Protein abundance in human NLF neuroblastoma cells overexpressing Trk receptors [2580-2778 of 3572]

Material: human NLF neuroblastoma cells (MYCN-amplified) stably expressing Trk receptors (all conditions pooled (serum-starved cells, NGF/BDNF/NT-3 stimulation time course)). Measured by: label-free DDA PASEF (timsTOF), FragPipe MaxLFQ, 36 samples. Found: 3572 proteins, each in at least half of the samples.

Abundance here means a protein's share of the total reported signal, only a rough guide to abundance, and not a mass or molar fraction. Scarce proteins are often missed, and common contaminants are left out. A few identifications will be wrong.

2580. ARK2N – Protein ARK2N | 85 ppm
2581. LBR – Delta(14)-sterol reductase LBR | 85 ppm
2582. MORC2 – ATPase MORC2 | 85 ppm
2583. PROX1 – Prospero homeobox protein 1 | 85 ppm
2584. SEPTIN10 – Septin-10 | 85 ppm
2585. CDKN2AIP – CDKN2A-interacting protein | 85 ppm
2586. TPPP3 – Tubulin polymerization-promoting protein family member 3 | 85 ppm
2587. NUCB2 – Nucleobindin-2 | 85 ppm
2588. DDX41 – Probable ATP-dependent RNA helicase DDX41 | 85 ppm
2589. HAUS8 – HAUS augmin-like complex subunit 8 | 85 ppm
2590. SURF6 – Surfeit locus protein 6 | 85 ppm
2591. STRN – Striatin | 85 ppm
2592. TUT1 – Speckle targeted PIP5K1A-regulated poly(A) polymerase | 85 ppm
2593. MTMR6 – Phosphatidylinositol-3,5-bisphosphate 3-phosphatase MTMR6 | 84 ppm
2594. TFB2M – Dimethyladenosine transferase 2, mitochondrial | 84 ppm
2595. DNAJC10 – DnaJ homolog subfamily C member 10 | 84 ppm
2596. ACBD6 – Acyl-CoA-binding domain-containing protein 6 | 84 ppm
2597. CCDC43 – Coiled-coil domain-containing protein 43 | 84 ppm
2598. RBM4 – RNA-binding protein 4 | 84 ppm
2599. XPO4 – Exportin-4 | 84 ppm
2600. SNRPA1 – U2 small nuclear ribonucleoprotein A' | 84 ppm
2601. ATRX – Transcriptional regulator ATRX | 84 ppm
2602. PIK3CA – Phosphatidylinositol 4,5-bisphosphate 3-kinase catalytic subunit alpha isoform | 84 ppm
2603. ORC3 – Origin recognition complex subunit 3 | 84 ppm
2604. MT-ATP8 – ATP synthase F(0) complex subunit 8 | 84 ppm
2605. DRG2 – Developmentally-regulated GTP-binding protein 2 | 84 ppm
2606. GJA1 – Gap junction alpha-1 protein | 84 ppm
2607. RTL8C – Retrotransposon Gag-like protein 8C | 84 ppm
2608. CDK12 – Cyclin-dependent kinase 12 | 84 ppm
2609. GALNT2 – Polypeptide N-acetylgalactosaminyltransferase 2 | 84 ppm
2610. TNKS1BP1 – 182 kDa tankyrase-1-binding protein | 83 ppm
2611. DRG1 – Developmentally-regulated GTP-binding protein 1 | 83 ppm
2612. RBBP6 – E3 ubiquitin-protein ligase RBBP6 | 83 ppm
2613. GPALPP1 – GPALPP motifs-containing protein 1 | 83 ppm
2614. DPF2 – Zinc finger protein ubi-d4 | 83 ppm
2615. PEX14 – Peroxisomal membrane protein PEX14 | 83 ppm
2616. RHOC – Rho-related GTP-binding protein RhoC | 83 ppm
2617. SDHB – Succinate dehydrogenase [ubiquinone] iron-sulfur subunit, mitochondrial | 83 ppm
2618. CHD3 – Chromodomain-helicase-DNA-binding protein 3 | 83 ppm
2619. PTRHD1 – Putative peptidyl-tRNA hydrolase PTRHD1 | 83 ppm
2620. CCDC9 – Coiled-coil domain-containing protein 9 | 83 ppm
2621. SPARC – SPARC | 83 ppm
2622. ZNF566 – Zinc finger protein 566 | 83 ppm
2623. GNE – Bifunctional UDP-N-acetylglucosamine 2-epimerase/N-acetylmannosamine kinase | 83 ppm
2624. ALDH16A1 – Aldehyde dehydrogenase family 16 member A1 | 83 ppm
2625. CTDSPL2 – CTD small phosphatase-like protein 2 | 82 ppm
2626. C1orf52 – UPF0690 protein C1orf52 | 82 ppm
2627. PARN – Poly(A)-specific ribonuclease PARN | 82 ppm
2628. FUNDC2 – FUN14 domain-containing protein 2 | 82 ppm
2629. ORC5 – Origin recognition complex subunit 5 | 82 ppm
2630. ZKSCAN1 – Zinc finger protein with KRAB and SCAN domains 1 | 82 ppm
2631. RFC1 – Replication factor C subunit 1 | 82 ppm
2632. POLD1 – DNA polymerase delta catalytic subunit | 82 ppm
2633. MYCBP – c-Myc-binding protein | 82 ppm
2634. CAMK2D – Calcium/calmodulin-dependent protein kinase type II subunit delta | 82 ppm
2635. CTTNBP2NL – CTTNBP2 N-terminal-like protein | 82 ppm
2636. ZC3H4 – Zinc finger CCCH domain-containing protein 4 | 82 ppm
2637. CUX1 – Homeobox protein cut-like 1 | 82 ppm
2638. UBE4A – Ubiquitin conjugation factor E4 A | 82 ppm
2639. AKT1 – RAC-alpha serine/threonine-protein kinase | 82 ppm
2640. FAHD2A – Oxaloacetate tautomerase FAHD2A, mitochondrial | 82 ppm
2641. SS18L1 – Calcium-responsive transactivator | 82 ppm
2642. POLD2 – DNA polymerase delta subunit 2 | 82 ppm
2643. MRPS5 – Small ribosomal subunit protein uS5m | 82 ppm
2644. TMEM41B – Transmembrane protein 41B | 82 ppm
2645. ZNF644 – Zinc finger protein 644 | 82 ppm
2646. SETD3 – Actin-histidine N-methyltransferase | 82 ppm
2647. SEC63 – Translocation protein SEC63 homolog | 81 ppm
2648. EXOC3 – Exocyst complex component 3 | 81 ppm
2649. EIPR1 – EARP and GARP complex-interacting protein 1 | 81 ppm
2650. SPIN1 – Spindlin-1 | 81 ppm
2651. TRNT1 – CCA tRNA nucleotidyltransferase 1, mitochondrial | 81 ppm
2652. DDX10 – Probable ATP-dependent RNA helicase DDX10 | 81 ppm
2653. SUZ12 – Polycomb protein SUZ12 | 81 ppm
2654. TEAD1 – Transcriptional enhancer factor TEF-1 | 81 ppm
2655. NTAQ1 – Protein N-terminal glutamine amidohydrolase | 81 ppm
2656. AKR7A2 – Aflatoxin B1 aldehyde reductase member 2 | 81 ppm
2657. CSTB – Cystatin-B | 81 ppm
2658. ARMC1 – Armadillo repeat-containing protein 1 | 81 ppm
2659. TBC1D2B – TBC1 domain family member 2B | 81 ppm
2660. ADI1 – Acireductone dioxygenase | 81 ppm
2661. DNAJC21 – DnaJ homolog subfamily C member 21 | 81 ppm
2662. FAM50A – Protein FAM50A | 81 ppm
2663. WRN – Bifunctional 3'-5' exonuclease/ATP-dependent helicase WRN | 81 ppm
2664. TIGAR – Fructose-2,6-bisphosphatase TIGAR | 81 ppm
2665. WDR4 – tRNA (guanine-N(7)-)-methyltransferase non-catalytic subunit WDR4 | 81 ppm
2666. POLR2I – DNA-directed RNA polymerase II subunit RPB9 | 81 ppm
2667. TACC2 – Transforming acidic coiled-coil-containing protein 2 | 81 ppm
2668. TOMM6 – Mitochondrial import receptor subunit TOM6 homolog | 81 ppm
2669. NOMO1 – BOS complex subunit NOMO1 | 81 ppm
2670. CPSF2 – Cleavage and polyadenylation specificity factor subunit 2 | 81 ppm
2671. STAU2 – Double-stranded RNA-binding protein Staufen homolog 2 | 80 ppm
2672. HIRIP3 – HIRA-interacting protein 3 | 80 ppm
2673. POLR3D – DNA-directed RNA polymerase III subunit RPC4 | 80 ppm
2674. TUBG1 – Tubulin gamma-1 chain | 80 ppm
2675. PWP1 – Periodic tryptophan protein 1 homolog | 80 ppm
2676. HINT2 – Adenosine 5'-monophosphoramidase HINT2 | 80 ppm
2677. MRPL48 – Large ribosomal subunit protein mL48 | 80 ppm
2678. FARP1 – FERM, ARHGEF and pleckstrin domain-containing protein 1 | 80 ppm
2679. MMUT – Methylmalonyl-CoA mutase, mitochondrial | 80 ppm
2680. RDH11 – Retinol dehydrogenase 11 | 80 ppm
2681. PGM1 – Phosphoglucomutase-1 | 80 ppm
2682. FBXO30 – F-box only protein 30 | 80 ppm
2683. DNAJC3 – DnaJ homolog subfamily C member 3 | 80 ppm
2684. MED10 – Mediator of RNA polymerase II transcription subunit 10 | 80 ppm
2685. SYNE2 – Nesprin-2 | 80 ppm
2686. FBXL12 – F-box/LRR-repeat protein 12 | 80 ppm
2687. GOLGA3 – Golgin subfamily A member 3 | 80 ppm
2688. MED22 – Mediator of RNA polymerase II transcription subunit 22 | 80 ppm
2689. NUDT15 – Nucleotide triphosphate diphosphatase NUDT15 | 79 ppm
2690. NVL – Nuclear valosin-containing protein-like | 79 ppm
2691. TSEN34 – tRNA-splicing endonuclease subunit Sen34 | 79 ppm
2692. CCZ1B – Vacuolar fusion protein CCZ1 homolog B | 79 ppm
2693. SORCS1 – VPS10 domain-containing receptor SorCS1 | 79 ppm
2694. CIAO1 – Probable cytosolic iron-sulfur protein assembly protein CIAO1 | 79 ppm
2695. TTI2 – TELO2-interacting protein 2 | 79 ppm
2696. MGMT – Methylated-DNA--protein-cysteine methyltransferase | 79 ppm
2697. CMSS1 – Protein CMSS1 | 79 ppm
2698. PINX1 – PIN2/TERF1-interacting telomerase inhibitor 1 | 79 ppm
2699. HSF1 – Heat shock factor protein 1 | 79 ppm
2700. CHEK2 – Serine/threonine-protein kinase Chk2 | 79 ppm
2701. RABL2A – Rab-like protein 2A | 79 ppm
2702. SUN1 – SUN domain-containing protein 1 | 79 ppm
2703. WDR26 – WD repeat-containing protein 26 | 79 ppm
2704. KIF4A – Chromosome-associated kinesin KIF4A | 79 ppm
2705. PXN – Paxillin | 79 ppm
2706. CAMK4 – Calcium/calmodulin-dependent protein kinase type IV | 79 ppm
2707. MOCS3 – Adenylyltransferase and sulfurtransferase MOCS3 | 79 ppm
2708. TRAF2 – TNF receptor-associated factor 2 | 79 ppm
2709. OSGEPL1 – tRNA N6-adenosine threonylcarbamoyltransferase, mitochondrial | 79 ppm
2710. NDUFAF3 – NADH dehydrogenase [ubiquinone] 1 alpha subcomplex assembly factor 3 | 79 ppm
2711. ZC3H13 – Zinc finger CCCH domain-containing protein 13 | 79 ppm
2712. MRPS25 – Small ribosomal subunit protein mS25 | 79 ppm
2713. CSK – Tyrosine-protein kinase CSK | 79 ppm
2714. RB1 – Retinoblastoma-associated protein | 79 ppm
2715. MFN1 – Mitofusin-1 | 79 ppm
2716. HSPA4L – Heat shock 70 kDa protein 4L | 79 ppm
2717. SNX1 – Sorting nexin-1 | 78 ppm
2718. TAB2 – TGF-beta-activated kinase 1 and MAP3K7-binding protein 2 | 78 ppm
2719. EPM2AIP1 – EPM2A-interacting protein 1 | 78 ppm
2720. COPS8 – COP9 signalosome complex subunit 8 | 78 ppm
2721. PAPOLA – Poly(A) polymerase alpha | 78 ppm
2722. PRPSAP1 – Phosphoribosyl pyrophosphate synthase-associated protein 1 | 78 ppm
2723. ASAP1 – Arf-GAP with SH3 domain, ANK repeat and PH domain-containing protein 1 | 78 ppm
2724. ASRGL1 – Isoaspartyl peptidase/L-asparaginase | 78 ppm
2725. CDKN2A – Cyclin-dependent kinase inhibitor 2A | 78 ppm
2726. SAAL1 – Protein SAAL1 | 78 ppm
2727. GCLM – Glutamate--cysteine ligase regulatory subunit | 78 ppm
2728. MIEN1 – Migration and invasion enhancer 1 | 78 ppm
2729. IWS1 – Protein IWS1 homolog | 78 ppm
2730. EMILIN1 – EMILIN-1 | 78 ppm
2731. DHX40 – Probable ATP-dependent RNA helicase DHX40 | 78 ppm
2732. DNAJC11 – DnaJ homolog subfamily C member 11 | 78 ppm
2733. PLCG1 – 1-phosphatidylinositol 4,5-bisphosphate phosphodiesterase gamma-1 | 78 ppm
2734. MFF – Mitochondrial fission factor | 77 ppm
2735. MYCN – N-myc proto-oncogene protein | 77 ppm
2736. MARCHF5 – E3 ubiquitin-protein ligase MARCHF5 | 77 ppm
2737. DROSHA – Ribonuclease 3 | 77 ppm
2738. POLR2C – DNA-directed RNA polymerase II subunit RPB3 | 77 ppm
2739. PPAT – Amidophosphoribosyltransferase | 77 ppm
2740. MAPK1 – Mitogen-activated protein kinase 1 | 77 ppm
2741. ODR4 – Protein odr-4 homolog | 77 ppm
2742. PPP4R3A – Serine/threonine-protein phosphatase 4 regulatory subunit 3A | 77 ppm
2743. THOC1 – THO complex subunit 1 | 77 ppm
2744. STAT3 – Signal transducer and activator of transcription 3 | 77 ppm
2745. MRPL1 – Large ribosomal subunit protein uL1m | 77 ppm
2746. PPP6R1 – Serine/threonine-protein phosphatase 6 regulatory subunit 1 | 77 ppm
2747. RABEPK – Rab9 effector protein with kelch motifs | 77 ppm
2748. AGO2 – Protein argonaute-2 | 77 ppm
2749. GBF1 – Golgi-specific brefeldin A-resistance guanine nucleotide exchange factor 1 | 77 ppm
2750. ARMC9 – LisH domain-containing protein ARMC9 | 76 ppm
2751. CLUH – Clustered mitochondria protein homolog | 76 ppm
2752. TNPO2 – Transportin-2 | 76 ppm
2753. GSTZ1 – Maleylacetoacetate isomerase | 76 ppm
2754. SUCLA2 – Succinate--CoA ligase [ADP-forming] subunit beta, mitochondrial | 76 ppm
2755. EIF2D – Eukaryotic translation initiation factor 2D | 76 ppm
2756. DCAF1 – DDB1- and CUL4-associated factor 1 | 76 ppm
2757. RNF126 – E3 ubiquitin-protein ligase RNF126 | 76 ppm
2758. ATG9A – Autophagy-related protein 9A | 76 ppm
2759. MLLT3 – Protein AF-9 | 76 ppm
2760. HNRNPA1L2 – Heterogeneous nuclear ribonucleoprotein A1-like 2 | 76 ppm
2761. THOC3 – THO complex subunit 3 | 76 ppm
2762. UNC5C – Netrin receptor UNC5C | 76 ppm
2763. IGBP1 – Immunoglobulin-binding protein 1 | 76 ppm
2764. FABP6 – Gastrotropin | 76 ppm
2765. TTI1 – TELO2-interacting protein 1 homolog | 76 ppm
2766. MYO1C – Unconventional myosin-Ic | 76 ppm
2767. KIF11 – Kinesin-like protein KIF11 | 76 ppm
2768. TSC2 – Tuberin | 76 ppm
2769. NEDD1 – Protein NEDD1 | 76 ppm
2770. G6PC3 – Glucose-6-phosphatase 3 | 76 ppm
2771. TKFC – Triokinase/FMN cyclase | 76 ppm
2772. MTPAP – Poly(A) RNA polymerase, mitochondrial | 76 ppm
2773. VPS35L – VPS35 endosomal protein-sorting factor-like | 76 ppm
2774. NEMF – Ribosome quality control complex subunit NEMF | 76 ppm
2775. TTC4 – Tetratricopeptide repeat protein 4 | 75 ppm
2776. ROBO1 – Roundabout homolog 1 | 75 ppm
2777. WDR89 – WD repeat-containing protein 89 | 75 ppm
2778. SMAD5 – Mothers against decapentaplegic homolog 5 | 75 ppm